Title: Homo sapiens ZNF768 – Zinc finger protein 768 [Q9H5H4]

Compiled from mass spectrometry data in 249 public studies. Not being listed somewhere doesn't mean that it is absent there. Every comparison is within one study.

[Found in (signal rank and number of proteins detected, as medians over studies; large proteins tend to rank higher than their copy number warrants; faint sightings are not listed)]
- iPSC-derived retinal pigment epithelium | rank 2000 of 7600 (1 study)
- iPSC-derived dopaminergic neurons | rank 2500 of 8800 (1 study)
- Flp-In T-REx 293 cells | rank 2400 of 8300 (1 study)
- KM12 cells | rank 2300 of 6700 (1 study)
- skin tumor | rank 2400 of 6500 (1 study)
- iPSC-derived neurons | rank 3100 of 8100 (3 studies, 2500 to 3900)
- medulloblastoma | rank 3200 of 8200 (1 study)
- neural stem cells | rank 3200 of 8400 (2 studies, 2700 to 3700)
- medulloblastoma tumor | rank 3200 of 8300 (1 study)
- MD55A3 cells | rank 3200 of 7700 (1 study)
- iPSC-derived neural cells | rank 3300 of 8300 (1 study)
- LNCaP AI cells | rank 3000 of 6700 (1 study)
- HEK293T cells | rank 2900 of 6200 (25 studies, middle half 2300 to 3400)
- 22Rv1 cells | rank 2400 of 4100 (2 studies, 1100 to 3700)
- hESC-derived organoids | rank 3200 of 7200 (1 study)
- glioma stem cells | rank 3600 of 8500 (2 studies, 2000 to 5100)
- HEK293 cells | rank 3300 of 7100 (24 studies, middle half 2200 to 3900)
- 293T cells | rank 3500 of 7600 (1 study)
- iPSC-derived midbrain progenitor cells | rank 3300 of 6700 (1 study)
- 293T cells (Homo sapiens with Severe acute respiratory syndrome coronavirus 2) | rank 3500 of 7600 (1 study)
- A549 cells (Homo sapiens with Influenza A virus) | rank 3800 of 8800 (2 studies, 3000 to 4700)
- RH36 cells | rank 2700 of 4300 (1 study)
- CD34+ hematopoietic stem/progenitor cells | rank 3500 of 7000 (1 study)
- QBI-293 cells | rank 3500 of 7000 (1 study)
- mesenchymal stem cells | rank 3600 of 7500 (1 study)
- neural progenitor cells | rank 3600 of 7300 (3 studies, 1900 to 3900)
- neurons | rank 3200 of 5800 (1 study)
- Huh7 xenograft tumor (Homo sapiens with Mus musculus) | rank 2800 of 4400 (1 study)
- iPSC-derived neuronal cells | rank 3700 of 7600 (1 study)
- IMR-90 cells | rank 3700 of 7500 (1 study)
- induced neurons | rank 3800 of 7600 (3 studies, 3300 to 5200)
- T-ALL cells | rank 3800 of 7500 (1 study)
- Huh7 cells (Homo sapiens with Severe acute respiratory syndrome coronavirus 2) | rank 3800 of 7600 (1 study)
- RC-K8 cells | rank 3900 of 7800 (1 study)
- T-REx-293 cells | rank 4200 of 8900 (1 study)
- A549-ACE2 cells | rank 3600 of 6300 (1 study)
- SEM cells | rank 4100 of 8100 (1 study)
- SK-N-BE(2) cells | rank 3900 of 7600 (1 study)
- A549-ACE2 cells (Homo sapiens with Severe acute respiratory syndrome coronavirus 2) | rank 3600 of 6300 (1 study)
- Hep3B2.1-7 cells | rank 3700 of 6600 (1 study)
- KYSE-270 cells | rank 4100 of 8300 (1 study)
- A549 cells (Homo sapiens with Simian adenovirus Y25 with Severe acute respiratory syndrome coronavirus 2) | rank 3700 of 6400 (1 study)
- K562 cells | rank 4000 of 7700 (9 studies, middle half 3900 to 4200)
- HEK293 Flp-In cells | rank 4200 of 8400 (1 study)
- breast tumor | rank 3100 of 4600 (1 study)
- double-positive cells | rank 3500 of 5800 (1 study)
- D283 Med cells | rank 4600 of 9600 (1 study)
- stem cell-derived islets | rank 3200 of 4700 (1 study)
- MCF-7 cells | rank 4200 of 7800 (7 studies, 3000 to 5000)
- TT cells | rank 4300 of 8100 (1 study)
- HCT116 cells | rank 3900 of 6700 (5 studies, 3100 to 5900)
- SW480 cells | rank 4100 of 7200 (2 studies, 3400 to 4700)
- VL-17A cells | rank 3800 of 6100 (1 study)
- mobilized peripheral blood CD34+ cells | rank 4400 of 8300 (1 study)
- U937 cells | rank 4200 of 7300 (1 study)
- Merkel cell carcinoma xenograft tumor (Homo sapiens with Mus musculus) | rank 5100 of 11000 (1 study)
- MEG-01 cells | rank 4200 of 7400 (1 study)
- PLB-985 cells | rank 3800 of 5900 (1 study)
- BT-20 cells | rank 4500 of 8100 (1 study)
- cerebral organoids | rank 4100 of 6800 (3 studies, 3900 to 5000)
- blastocyst | rank 3800 of 5800 (1 study)
- induced pluripotent stem cells | rank 4500 of 8000 (7 studies, 3600 to 5200)
- SH-SY5Y cells | rank 4700 of 8900 (6 studies, 2800 to 5900)
- HAP1 cells | rank 4300 of 7100 (5 studies, 3800 to 5300)
- iPSC-derived cardiomyocytes | rank 5300 of 11000 (1 study)
- RKO cells | rank 4300 of 7300 (2 studies, 4000 to 4700)
- telencephalic organoids | rank 3900 of 5900 (1 study)
- colon organoids | rank 4300 of 6800 (1 study)
- embryonic stem cells | rank 5000 of 9300 (2 studies, 4200 to 5800)
- 1321N1 cells | rank 5400 of 11000 (1 study)
- DKFZ-BT40 cells | rank 3900 of 5600 (1 study)
- MIA PaCa-2 cells | rank 4600 of 7700 (2 studies, 4000 to 5200)
- ovarian clear cell carcinoma cells | rank 4100 of 6100 (1 study)
- HT-1080 cells | rank 4900 of 8500 (2 studies, 4500 to 5200)
- Huh7 cells | rank 4900 of 8700 (4 studies, 3700 to 6200)
- A549 cells | rank 4600 of 7700 (4 studies, 1800 to 5600)
- HepG2 cells | rank 4800 of 8000 (8 studies, middle half 4300 to 5500)
- leukemic stem/progenitor cells | rank 4800 of 7800 (1 study)
- BE(2)-C cells | rank 4700 of 7400 (1 study)
- NALM-6 cells | rank 4900 of 8100 (1 study)
- JJN-3 cells | rank 5000 of 8400 (1 study)
- H441 cells | rank 4800 of 7700 (2 studies)
- iPSC-derived cardiac cells | rank 4600 of 6800 (1 study)
- U2OS cells | rank 5200 of 8800 (2 studies, 4200 to 6300)
- Huh7 cells (Homo sapiens with MERS coronavirus) | rank 4600 of 6900 (1 study)
- U1 cells (Homo sapiens with Human immunodeficiency virus 1) | rank 4500 of 6400 (1 study)
- MV4-11 cells | rank 4700 of 7000 (2 studies, 4600 to 4900)
- GSC456 glioblastoma stem cells | rank 4700 of 7000 (1 study)
- gastric cancer cell lines | rank 4900 of 7500 (1 study)
- KM12C cells | rank 4700 of 6800 (1 study)
- NCI-H660 cells | rank 5600 of 9500 (1 study)
- LS180 cells | rank 6000 of 11000 (1 study)
- Ramos cells | rank 4800 of 6800 (1 study)
- osteosarcoma cells | rank 4900 of 7100 (1 study)
- prostate cancer cells | rank 5700 of 9600 (1 study)
- embryoid bodies | rank 4900 of 7200 (1 study)
- Flp-In 293 cells | rank 5100 of 7700 (1 study)
- HMy2.C1R cells | rank 5100 of 7700 (1 study)
- breast | rank 5000 of 7300 (1 study)
- giant cell tumor of bone cells | rank 4900 of 7000 (1 study)
- KBM-7 cells | rank 5100 of 7500 (1 study)
- MDA-MB-468 cells | rank 6200 of 11000 (1 study)
- MCF7 and T47D cells | rank 5100 of 7400 (1 study)
- melanoma cells | rank 5200 of 7400 (1 study)
- lentoid bodies | rank 5600 of 8700 (1 study)
- NCI-H2030 cells | rank 5400 of 7900 (1 study)
- SK-MEL-28 cells | rank 6300 of 11000 (1 study)
- OPM-2 cells | rank 5500 of 8100 (1 study)
- HaCaT cells | rank 5800 of 9000 (2 studies, 5100 to 6500)
- LP-1 cells | rank 5500 of 8100 (1 study)
- DLD-1 cells | rank 5800 of 8900 (3 studies, 3400 to 6100)
- SW620 cells | rank 5500 of 7900 (1 study)
- MEL202 R625G-DEG cells | rank 5500 of 7900 (1 study)
- cultured cancer cells | rank 5700 of 8300 (1 study)
- PANC-1 cells | rank 5800 of 8400 (1 study)
- NCI-H929 cells | rank 5900 of 8500 (1 study)
- SNU-C5 cells (Homo sapiens with Escherichia coli) | rank 6200 of 9100 (1 study)
- HT-29 cells | rank 6400 of 9100 (3 studies, 2200 to 6500)

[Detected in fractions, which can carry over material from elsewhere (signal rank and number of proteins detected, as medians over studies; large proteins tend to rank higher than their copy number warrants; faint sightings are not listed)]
- HEK293T cells, microsomes | rank 470 of 5600 (1 study)
- HEK293 cells, polysome fractions 11-20 | rank 670 of 2300 (1 study)
- HEK293F cells, nucleus | rank 1300 of 5100 (1 study)

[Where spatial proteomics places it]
- nucleus | NCI-H1568 cells, NCI-H1975 cells, NCI-H2009 cells, NCI-H727 cells, HEK293 cells, iNeurons
- high-density nucleosol, including ribosome | HCC827 cells, MCF7 cells, NCI-H322 cells, U251 cells

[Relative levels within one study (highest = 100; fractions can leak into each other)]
- autonomic ganglia cancer cell lines 100, biliary tract cancer cell lines 86, thyroid cancer cells 73, haematopoietic and lymphoid cancer cell lines 68, down to pleura cancer cell lines 33
- HCC1937 cells 100, HCC1599 cells 84, MDA-MB-453 cells 81, SUM185PE cells 79, down to HCC2157 cells 43
- HPB-ALL cells 100, NALL-1 cells 59, REH cells 57, TMD5 cells 55, down to Jurkat cells 12
- HEK293T cells 100, CAL-33 cells 41, SK-N-AS cells 36, Jurkat cells 5
- fractions of HEK293T cells: microsomes 100, whole 47, SEC61b-positive ER membrane vesicles 42

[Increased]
- 22Rv1 prostate cancer cells vs benign RWPE-1 cells, both in MEM [human 22Rv1 prostate cancer cells vs human RWPE-1 benign prostate epithelial cells]: 1.7x (n=3)
- cysteine vs untreated [human cultured cells]: 1.5x (n=3)
- embryoid bodies vs iPSCs [embryoid bodies differentiated from human hi12 iPSCs vs human hi12 induced pluripotent stem cells]: 1.8x (n=3)
- doxycycline-induced SPG7 E409Q vs uninduced (DMSO) [human HEK cells with inducible His-tagged SPG7]: 1.6x (n=5)
- cysteine-free medium vs complete medium (24 h) [human HEK293T cells]: 4x (n=4)
- MG132 (from 2 h after infection) vs no MG132, in vaccinia virus infection at 12 h [human HFFF-TERT fibroblasts]: 1.4x (n=3)
- 25 µM mitragynine (24 h) vs DMSO vehicle [human HT-29 colorectal adenocarcinoma cells]: 1.8x (n=5)
- 50 µM mitragynine (24 h) vs DMSO vehicle [human HT-29 colorectal adenocarcinoma cells]: 2.1x (n=5)
- MERS-CoV infection (24 h) vs mock [human Huh7 hepatoma cells]: 1.4x (n=3)
- day 7 of neuronal induction vs undifferentiated iPSCs [human iPSC-derived cells carrying doxycycline-inducible NGN2, cultured feeder-free]: 3.4x (n=3)
- day 14 of neuronal induction vs undifferentiated iPSCs [human iPSC-derived cells carrying doxycycline-inducible NGN2, cultured feeder-free]: 3.5x (n=3)
- iPSC 201B7 vs parental dermal fibroblasts [human induced pluripotent stem cells 201B7 vs human dermal fibroblasts HDF1388 in culture]: 5.4x (n=3)
- day 3 of neuronal differentiation vs undifferentiated iPSCs [human KOLF2.1J iPSCs differentiated into neurons in culture]: 1.9x (n=5)
- day 7 of neuronal differentiation vs undifferentiated iPSCs [human KOLF2.1J iPSCs differentiated into neurons in culture]: 3.8x (n=5)
- day 10 of neuronal differentiation vs undifferentiated iPSCs [human KOLF2.1J iPSCs differentiated into neurons in culture]: 3.1x (n=5)
- day 14 of neuronal differentiation vs undifferentiated iPSCs [human KOLF2.1J iPSCs differentiated into neurons in culture]: 2.9x (n=5); this study has 2 more such comparisons
- day 4 of differentiation vs day 0 iPSCs [human Ff-I01 iPSCs differentiated into hepatocyte-like cells in 2D culture]: 1.5x (n=2)
- day 7 of differentiation vs day 0 iPSCs [human Ff-I01 iPSCs differentiated into hepatocyte-like cells in 2D culture]: 1.7x (n=3)
- day 9 of differentiation vs day 0 iPSCs [human Ff-I01 iPSCs differentiated into hepatocyte-like cells in 2D culture]: 1.8x (n=3)
- day 11 of differentiation vs day 0 iPSCs [human Ff-I01 iPSCs differentiated into hepatocyte-like cells in 2D culture]: 1.9x (n=3)
- day 15 of differentiation vs day 0, wild type [human LUHMES cells differentiated towards neurons in culture]: 2x (n=3)
- large cell neuroendocrine carcinoma vs adenocarcinoma [early-stage non-small cell lung cancer tumours]: 1.9x (n=10)
- A-83-01 vs no inhibitor, both with TGFb [human LX2 hepatic stellate cells]: 1.7x (n=3)
- long-term estrogen-deprived (LTED) vs parental, both serum-starved and unstimulated [human MCF7 breast cancer cells]: 1.8x (n=3)
- JPH203 vs untreated [human MIA PaCa-2 pancreatic cancer cells]: 1.4x (n=3)
- 5 uM brequinar (7 days) vs DMSO [human PaTu-8902 pancreatic cancer cells]: 1.4x (n=3)
- 5 uM brequinar (24 h) vs DMSO [human PaTu-8988T pancreatic cancer cells]: 1.8x (n=3)
- differentiated vs undifferentiated, wild type [human SH-SY5Y neuroblastoma cells]: 2.4x (n=3)
- DOT1L inhibitor plus EZH2 inhibitor vs DMSO [human SU-DHL-6 diffuse large B cell lymphoma cells]: 1.5x (n=4)

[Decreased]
- CR-1-31-B (10 nM, 36 h) vs DMSO [human A375 melanoma cells]: quantified only in A375 DMSO (n=4)
- bleomycin (60 ug/mL, 72 h) vs DMSO control [human A549 lung adenocarcinoma cells]: 1.9x (n=5)
- SARS-CoV-2 infection (24 h) vs mock [human A549-ACE2 cells]: 1.6x (n=4)
- EBV infection (4 days) vs uninfected [primary B cells isolated from human peripheral blood and cultured]: 2.7x (n=3)
- EBV infection (7 days) vs uninfected [primary B cells isolated from human peripheral blood and cultured]: 2.9x (n=3)
- EBV infection (14 days) vs uninfected [primary B cells isolated from human peripheral blood and cultured]: 2.5x (n=3)
- triple-negative breast tumor vs matched adjacent non-tumor tissue [surgically resected breast tissue from patients with triple-negative breast cancer]: 2.5x (n=9)
- SARS-CoV-2 infection (24 h) vs mock [human Calu-3 cells]: 1.5x (n=3)
- polychromatophilic stage vs late basophilic stage [FACS-sorted erythroid cells from in vitro differentiation of human CD34+ hematopoietic stem and progenitor cells]: 2.1x (n=4)
- 5 µM FRB44 vs untreated [patient-derived GNS166 glioma stem cells cultured as adherent neural stem cell cultures]: 1.8x (n=4)
- 5 µM FRB56 vs untreated [patient-derived GNS166 glioma stem cells cultured as adherent neural stem cell cultures]: 1.7x (n=4)
- BRG1 knockout after 8 months vs early time point [human HCT116 colorectal cancer cells]: 1.7x (n=2)
- AAV5 triple transfection (72 h) vs mock transfection [human FreeStyle 293-F (HEK293) suspension cells]: 1.6x (n=3)
- KRAS G13D vs wild-type KRAS expression [human HEK293 Flp-In T-REx cells with tetracycline-induced KRAS-APEX2 fusion]: 1.5x (n=3)
- MLN4924 vs DMSO in complete medium [human HEK293T cells]: 1.6x (n=4)
- 14 days on 2D polystyrene vs day 0 [CD34-positive hematopoietic stem cells from mobilized peripheral blood of healthy donors, expanded in vitro]: 1.8x (n=4)
- vaccinia virus 18 h vs 18 h mock [human HFFF-TERT fibroblasts]: 1.6x (n=3)
- PSTK knockout vs wild type, both treated with BSO [human HT-1080 cells]: quantified only in wild type + BSO (n=5)
- replicative senescent vs proliferative [NP-40-soluble fraction of human IMR90 lung fibroblasts]: 2.1x (n=4)
- replicative senescent vs proliferative, both ATP-supplemented [NP-40-soluble fraction of human IMR90 lung fibroblasts]: 1.9x (n=4)
- Inflachromene (5 days) vs untreated [proliferative early-passage human IMR90 lung fibroblasts]: 1.7x (n=3)
- replicative senescence vs proliferative cells [human IMR90 lung fibroblasts]: 1.8x (n=4)
- induced hepatocytes vs iPSCs, both control [induced hepatocytes differentiated from human iPSCs in culture vs human induced pluripotent stem cells]: 2x (n=5)
- iPSC-derived endothelial cells (day 21) vs undifferentiated iPSCs [human iPSC-derived endothelial cells vs human induced pluripotent stem cells]: quantified only in iPSC (n=3)
- day 1 vs day 0 of doxycycline-induced NGN3 differentiation [human NGN3-inducible iPSC-derived neurons (NGN3m line) differentiated in culture]: quantified only in Day 0 (n=3)
- imatinib-resistant ImR vs parental K562, both drug-free [human K562 chronic myeloid leukemia cells and their imatinib-resistant derivative ImR]: 1.5x (n=4)
- 10 nM R1881 vs ethanol vehicle [human LNCaP cells grown in charcoal-stripped serum medium]: 1.6x (n=3)
- day 18 vs day 0 of neuronal induction, 2D culture [human ReNcell neural stem cells differentiated into neurons]: 1.7x (n=2)
- day 8 vs day 0 of neuronal induction, 3D culture [human ReNcell neural stem cells differentiated into neurons]: 2.1x (n=2)
- day 18 vs day 0 of neuronal induction, 3D culture [human ReNcell neural stem cells differentiated into neurons]: 2.8x (n=2)
- 10-fold excess cysteine vs complete medium (24 h) [human SKBR3 cells]: 1.7x (n=3)
- temozolomide for 21 days vs untreated [human U251 glioblastoma cells under continuous temozolomide treatment]: 1.6x (n=5)
- 1 nM R1881 for 28 h vs DMSO [human VCaP prostate cancer cells after 2 days in hormone-deprived medium]: 1.7x (n=3)

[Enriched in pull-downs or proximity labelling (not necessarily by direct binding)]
- XIST RNA FISH+ labeling vs control [streptavidin pull-downs of biotinylated proteins from fixed human cultured cells]: 3.7x (n=3)
- BirA*-CAPAM pull-down vs BirA* alone [streptavidin BioID pull-downs from human HEK293 T-REx Flp-In cells]: quantified only in CAPAM bait (n=3)
- ZCCHC4-GFP pull-down vs GFP alone [anti-GFP pull-downs from human HEK293 cells expressing ZCCHC4-GFP vs anti-GFP pull-downs from human HEK293 cells expressing GFP]: quantified only in ZCCHC4-GFP (n=6)
- wild-type iRhom2-3xHA pull-down vs GFP control [anti-HA immunoprecipitates from human HEK293 cells stably expressing GFP or HA-tagged mouse iRhom2]: 2.2x (n=3)
- EYA4-APEX vs cytosolic APEX [APEX proximity-labelling streptavidin pull-downs from human HEK293 cells expressing mu-opioid receptor]: 7.6x (n=3)
- FLAG-SCRIB pull-down vs control pull-down [anti-FLAG pull-downs from human HEK293T cells]: 66x (n=9)
- ZBTB11-GFP pull-down vs GFP alone [anti-GFP chromatin pull-downs from human HEK293T cells with doxycycline-induced GFP-tagged protein]: quantified only in ZBTB11-GFP (n=2)
- 3xFLAG-DIDO1 ΔN pull-down vs empty vector [anti-FLAG pull-downs from human HEK293T cells transiently transfected with 3xFLAG constructs]: 65x (n=3)
- 3xFLAG-DIDO2 ΔN pull-down vs empty vector [anti-FLAG pull-downs from human HEK293T cells transiently transfected with 3xFLAG constructs]: 12x (n=3)
- 3xFLAG-DIDO3 ΔN pull-down vs empty vector [anti-FLAG pull-downs from human HEK293T cells transiently transfected with 3xFLAG constructs]: 36x (n=3)
- nucleosome pull-down vs empty beads [streptavidin-bead pull-downs from human HEK293T cell lysate]: quantified only in nucleosome (n=3)
- chromatosome (unmodified H1.2) pull-down vs empty beads [streptavidin-bead pull-downs from human HEK293T cell lysate]: quantified only in chromatosome unmodified (n=3)
- ZNF746 miniTurbo pull-down (DMSO) vs NLS-miniTurbo control [streptavidin pull-downs of biotinylated proteins from human HEK293T cells expressing miniTurbo fusions]: quantified only in ZNF746 DMSO (n=3)
- CEP70 CC1-2 fragment pull-down vs RAF1 control pull-down [anti-FLAG pull-downs from human HEK293T cells transfected with N-terminal Strep-Flag-tagged constructs]: quantified only in CEP70 CC1-2 (n=6)
- FLAG-SpCas9 wild type pull-down vs FLAG empty vector [anti-FLAG pull-downs from human HEK293T cells]: quantified only in Cas9 WT (n=3)
- K1 anti-dsRNA antibody pull-down vs control, after RNase T1 treatment [anti-dsRNA antibody pull-downs from RNase T1-treated human HEK293T cell lysate]: quantified only in K1 antibody (n=4)
- Flag-YTHDC1 pull-down vs empty vector pull-down [anti-FLAG pull-downs from human HEK293T cells]: 4.9x (n=3)
- His6-Max pull-down vs His6-GFP control pull-down [His6-tagged bait pull-downs on m-IMAC columns from human MCF-7 cell lysate]: 3.3x (n=3, technical repeats)
- EVI1 IP vs IgG IP, in 4x PLASS control cells [anti-EVI1 immunoprecipitates from nuclear lysates of human MUTZ3 cells vs IgG control immunoprecipitates from nuclear lysates of human MUTZ3 cells]: quantified only in EVI1 IP PLASS (n=3)
- EVI1 IP vs IgG IP, in 4x PLDLS cells [anti-EVI1 immunoprecipitates from nuclear lysates of human MUTZ3 cells vs IgG control immunoprecipitates from nuclear lysates of human MUTZ3 cells]: quantified only in EVI1 IP PLDLS (n=3)
- anti-ZNF768 antibody pull-down vs anti-Pes1 control antibody pull-down [anti-immunoprecipitates from human Raji cells]: 790x (n=3)
- anti-GFI1 pull-down vs IgG control [anti-GFI1 or IgG pull-downs from human THP-1 cells]: quantified only in THP-1 GFI1 (n=3)
- anti-ZNF768 antibody pull-down vs anti-Pes1 control antibody pull-down [anti-immunoprecipitates from human U2OS cells]: quantified only in U2OS ZNF768 IP (n=3)

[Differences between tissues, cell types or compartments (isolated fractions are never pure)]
- nuclear fraction vs cytoplasmic fraction [Homo sapiens HEK293F cells]: 8.2x higher (n=4)
- microsomes vs cell lysate [human HEK293T cells expressing cleavable epitope-tagged SEC61b]: 2.1x higher (n=3)
- hiPS cells vs HEK293 cells, both carrying inducible KRAB-dCas9 [Homo sapiens]: 12x lower (n=3)
- neurites vs somata, wild-type ZNF804A [Homo sapiens iPSC-derived cortical neurons]: 2.8x lower (n=5)

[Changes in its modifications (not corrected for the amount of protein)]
- K343 acetylation (Q9H5H4): HDAC3 knockout with catalytically inactive HDAC3 vs wild type [human HAP1 cells]: 1.6x higher (n=3)
- S125 phosphorylation (Q9H5H4): orthochromatic stage vs polychromatophilic stage [FACS-sorted erythroid cells from in vitro differentiation of human CD34+ hematopoietic stem and progenitor cells]: 4.5x lower (n=4)
- S125 phosphorylation (Q9H5H4): cisplatin for 24 h vs untreated, V5-CT45 cells [human OVCAR5 ovarian cancer cells]: 1.7x lower (n=4)
- S125 phosphorylation (Q9H5H4): okadaic acid vs untreated [human retinal pigment epithelial cells]: 1.3x lower (n=3)
- S125 phosphorylation (Q9H5H4): 4 days vs 0 min of differentiation [human pluripotent stem cells differentiating into cerebral organoids]: 1.7x higher (n=4)
- S125 phosphorylation (Q9H5H4): 8 days vs 0 min of differentiation [human pluripotent stem cells differentiating into cerebral organoids]: 2.1x higher (n=4)
- S125 phosphorylation (Q9H5H4): additional 10% serum (10 min) vs untreated [human SU-DHL-4 cells]: 1.6x higher (n=4)
- S125 phosphorylation (Q9H5H4): 10 µM L41 (72 h) vs untreated [human U251 glioblastoma cells]: 1.7x higher (n=4)
- S132 phosphorylation (Q9H5H4): cisplatin for 24 h vs untreated, V5-CT45 cells [human OVCAR5 ovarian cancer cells]: 1.8x lower (n=4)
- S139 phosphorylation (Q9H5H4): 30 min anti-IgM stimulation vs unstimulated, both with DMSO solvent [human BL-2 Burkitt lymphoma cells]: 1.4x lower (n=2)
- S139 phosphorylation (Q9H5H4): MRTX1257 (24 h) vs DMSO [human MIA PaCa-2 pancreatic cancer cells]: 1.7x lower (n=4)
- S139 phosphorylation (Q9H5H4): cisplatin for 24 h vs untreated, V5-CT45 cells [human OVCAR5 ovarian cancer cells]: 3.2x higher (n=4)
- S139 phosphorylation (Q9H5H4): DYRK1B-SFB overexpression (doxycycline, 36 h) vs DYRK1B control line [human RPE1 epithelial cells]: 1.3x lower (n=2)
- S139 phosphorylation (Q9H5H4): 4 days vs 0 min of differentiation [human pluripotent stem cells differentiating into cerebral organoids]: 1.8x higher (n=4)
- S139 phosphorylation (Q9H5H4): 8 days vs 0 min of differentiation [human pluripotent stem cells differentiating into cerebral organoids]: 1.9x higher (n=4)
- S139 phosphorylation (Q9H5H4): LB-100 (4 µM, 12 h) vs untreated [human SW-480 colorectal adenocarcinoma cells]: 1.7x lower (n=4)
- S144 phosphorylation (Q9H5H4): cisplatin for 24 h vs untreated, V5 control cells [human OVCAR5 ovarian cancer cells]: 3x higher (n=4)
- S144 phosphorylation (Q9H5H4): cisplatin for 24 h vs untreated, V5-CT45 cells [human OVCAR5 ovarian cancer cells]: 3.8x higher (n=4)
- S160 phosphorylation (Q9H5H4): 4 days vs 0 min of differentiation [human pluripotent stem cells differentiating into cerebral organoids]: 1.6x higher (n=4)
- S160 phosphorylation (Q9H5H4): 8 days vs 0 min of differentiation [human pluripotent stem cells differentiating into cerebral organoids]: 1.9x higher (n=4)
- S83 phosphorylation (Q9H5H4): cisplatin for 24 h vs untreated, V5-CT45 cells [human OVCAR5 ovarian cancer cells]: 2x lower (n=4)
- S83 phosphorylation (Q9H5H4): GLP-1 (100 nM) vs buffer with 10 mM glucose [human pancreatic islets from an organ donor]: 3.2x higher (n=4)
- S83 phosphorylation (Q9H5H4): okadaic acid vs untreated [human retinal pigment epithelial cells]: 1.3x lower (n=3)
- S83 phosphorylation (Q9H5H4): 2 µM rosiglitazone vs solvent control [differentiated human SGBS adipocytes at day 12]: 1.7x higher (n=4)
- S83 phosphorylation (Q9H5H4): 4 days vs 0 min of differentiation [human pluripotent stem cells differentiating into cerebral organoids]: 1.8x higher (n=4)
- S83 phosphorylation (Q9H5H4): 8 days vs 0 min of differentiation [human pluripotent stem cells differentiating into cerebral organoids]: 2.2x higher (n=4)
- S83 phosphorylation (Q9H5H4): additional 10% serum (10 min) vs untreated [human SU-DHL-4 cells]: 1.6x higher (n=4)
- S83 phosphorylation (Q9H5H4): LB-100 (4 µM, 12 h) vs untreated [human SW-480 colorectal adenocarcinoma cells]: 1.7x lower (n=4)
- S83 phosphorylation (Q9H5H4): 10 µM L41 (72 h) vs untreated [human U251 glioblastoma cells]: 1.7x higher (n=4)
- S90 and/or S97 phosphorylation (Q9H5H4): SARS-CoV-2 infection (24 h) vs mock [human A549-ACE2 cells]: 2.3x lower (n=3)
- S90 and/or S97 phosphorylation (Q9H5H4): 10 µM L41 (72 h) vs untreated [human U251 glioblastoma cells]: 1.9x higher (n=4)
- T480 phosphorylation (Q9H5H4): vvDD-IL2 vaccinia virus infection vs mock [human PANC-1 pancreatic carcinoma cells]: 1.6x lower (n=4)
- Y142 phosphorylation (Q9H5H4): 10% serum (10 min) vs untreated [human HaCaT cells]: 8.6x lower (n=4)